# Betaine aldehyde

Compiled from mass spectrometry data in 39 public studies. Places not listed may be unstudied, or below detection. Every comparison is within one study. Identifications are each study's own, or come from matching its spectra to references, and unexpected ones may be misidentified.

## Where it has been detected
* liver (Mus musculus)  5 studies
* liver (Homo sapiens)  2 studies
* cecal contents (Mus musculus)  2 studies
* small intestine contents (Mus musculus)  2 studies
* latex (Hevea brasiliensis)  1 study
* prostate (Homo sapiens)  1 study
* HepG2 cells (Homo sapiens)  1 study
* blood serum (Homo sapiens)  1 study
* feces (Homo sapiens)  1 study
* urine (Homo sapiens)  1 study
* MIA PaCa-2 cells (Homo sapiens)  1 study
* IMR-90 cells (Homo sapiens)  1 study
* A-498 cells (Homo sapiens)  1 study
* UMRC-2 cells (Homo sapiens)  1 study
* UMRC-6 cells (Homo sapiens)  1 study
* cecal contents (Mesocricetus auratus)  1 study
* bone marrow (Mus musculus)  1 study
* feces (Mus musculus)  1 study
* feces (Mus musculus with Bacteroides acidifaciens)  1 study
* feces (Mus musculus with Clostridia)  1 study
* feces (Mus musculus with Escherichia coli)  1 study
* lung (Mus musculus)  1 study
* heart (Mus musculus)  1 study
* brain (Mus musculus)  1 study
* kidney (Mus musculus)  1 study
* hematopoietic stem and progenitor cells (Mus musculus)  1 study
* cecum (Mus musculus)  1 study
* cecum (Mus musculus with microbial community)  1 study
* lung airways (Mus musculus)  1 study
* large intestine contents (Mus musculus)  1 study
* small intestine contents (Mus musculus with Eggerthella lenta)  1 study
* blood serum (Mus musculus)  1 study
* cultured kidney cells (Mus musculus)  1 study
* colon contents (Mus musculus)  1 study
* colon mucosa (Mus musculus)  1 study
* extensor digitorum longus muscle (Mus musculus)  1 study
* soleus muscle (Mus musculus)  1 study
* liver (Rattus norvegicus)  1 study
* hippocampus (Rattus norvegicus)  1 study
* cerebral cortex (Rattus norvegicus)  1 study
* cultured cells (Saccharomyces cerevisiae)  1 study
* small intestine contents (microbial community with Mus musculus)  1 study
* cecal contents (microbial community with Mus musculus)  1 study
* feces (microbial community with Mus musculus)  1 study
* small intestine lumen (microbial community with Homo sapiens)  1 study
* stool (microbial community with Homo sapiens)  1 study

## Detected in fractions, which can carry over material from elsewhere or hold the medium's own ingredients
* cardiac fibroblasts, culture medium (Homo sapiens)  1 study

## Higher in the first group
* cecal contents of C57BL/6 mice; DSS colitis (1.5% DSS for 5 days) vs control: 3.2× (n=5)
* feces of germ-free C57BL/6 mice; Clostridia consortium colonization vs germ-free: 3.3× (n=4)

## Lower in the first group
* cecal contents of germ-free BALB/c mice; fiber-rich vs fiber-free diet, both germ-free: 2.5× (n=4)
* cecal contents of BALB/c mice colonized with a 14-member synthetic human gut microbiota vs cecal contents of germ-free BALB/c mice; 14SM colonization vs germ-free, both on fiber-free diet: 2× (n=4)
* SAM1 SAM2 double-knockout Saccharomyces cerevisiae cells (CEN.PK); 4 h after SAM withdrawal vs 0 h: 2.6× (n=3)
* SAM1 SAM2 double-knockout Saccharomyces cerevisiae cells (CEN.PK); 6 h after SAM withdrawal vs 0 h: 3.8× (n=3)
* SAM1 SAM2 double-knockout Saccharomyces cerevisiae cells (CEN.PK); 15 h after SAM withdrawal vs 0 h: 2.4× (n=3)
* microdissected lung airways of adult female BALB/c mice; house dust mite sensitization vs saline, filtered air: 1.6× (n=8)
* microdissected lung airways of adult male BALB/c mice; house dust mite sensitization vs saline, filtered air: 3.2× (n=8)